# Proteins co-purifying with the NOD2 E54K variant from human HEK293T cells, compared with an RFP control

NOD2 is a cytosolic sensor of bacterial muramyl dipeptide. It signals through its N-terminal CARD domains, which bind the kinase RIPK2 and lead to NF-κB activation. A FLAG-tagged NOD2 carrying the E54K substitution in its first CARD domain was made by site-directed mutagenesis and overexpressed in HEK293T cells. Anti-FLAG pull-downs were compared with those from RFP-expressing control cells.

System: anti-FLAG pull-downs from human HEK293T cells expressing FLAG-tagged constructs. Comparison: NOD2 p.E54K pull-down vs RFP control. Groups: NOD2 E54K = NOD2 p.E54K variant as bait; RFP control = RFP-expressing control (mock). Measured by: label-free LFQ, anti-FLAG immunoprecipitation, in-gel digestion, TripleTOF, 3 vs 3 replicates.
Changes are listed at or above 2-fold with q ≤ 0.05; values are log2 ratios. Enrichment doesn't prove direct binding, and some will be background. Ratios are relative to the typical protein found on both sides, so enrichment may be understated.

Of 58 proteins tested, 22 were enriched.

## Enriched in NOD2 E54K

| gene | protein id | protein | log2 ratio |
| --- | --- | --- | --- |
| NOD2 | Q9HC29 | Nucleotide-binding oligomerization domain-containing protein 2 | +10.8 |
| USP15 | Q9Y4E8 | Ubiquitin carboxyl-terminal hydrolase 15 | +5.4 |
| HSPA1B/HSPA1A | P0DMV9 | Heat shock 70 kDa protein 1B | +5.2 |
| HSPA8 | P11142 | Heat shock cognate 71 kDa protein | +4.5 |
| HSPA6 | P17066 | Heat shock 70 kDa protein 6 | +4.3 |
| PRKDC | P78527 | DNA-dependent protein kinase catalytic subunit | +3.4 |
| RPS27A/UBA52 | P62979 | Ubiquitin-ribosomal protein eS31 fusion protein | +2.9 |
| ATP5F1A | P25705 | ATP synthase F(1) complex subunit alpha, mitochondrial | +2.6 |
| SLC25A5 | P05141 | ADP/ATP translocase 2 | +2.1 |
| SLC25A6 | P12236 | ADP/ATP translocase 3 | +2.1 |
| TUBA1B/TUBA4A | P68363 | Tubulin alpha-1B chain | +1.9 |
| CAD | P27708 | Multifunctional protein CAD | +1.8 |
| VIM | P08670 | Vimentin | +1.5 |
| TUBB4B/TUBB4A | P68371 | Tubulin beta-4B chain | +1.5 |

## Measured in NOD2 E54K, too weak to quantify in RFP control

| gene or accession | protein id | name | replicates detected |
| --- | --- | --- | --- |
| ERBIN | Q96RT1 | Erbin | 3/3 |
| SORT1 | Q99523 | Sortilin | 3/3 |
| IRS4 | O14654 | Insulin receptor substrate 4 | 3/3 |
| BAG2 | O95816 | BAG family molecular chaperone regulator 2 | 3/3 |
| DNAJC10 | Q8IXB1 | DnaJ homolog subfamily C member 10 | 3/3 |
| AIFM1 | O95831 | Apoptosis-inducing factor 1, mitochondrial | 3/3 |
| B4E106 | B4E106 | Monocarboxylate transporter 1 | 3/3 |
| ATP5F1B | P06576 | ATP synthase F(1) complex subunit beta, mitochondrial | 3/3 |

HSP70-family chaperones (HSPA1A/B, HSPA8, HSPA6) rank just below the bait and the deubiquitinase USP15, and the HSP70 co-chaperone BAG2 was detected with the variant but not in the control. This pattern can indicate chaperone engagement of an overexpressed or partly misfolded protein. CAD and vimentin, previously reported NOD2 partners, are also higher than in the control.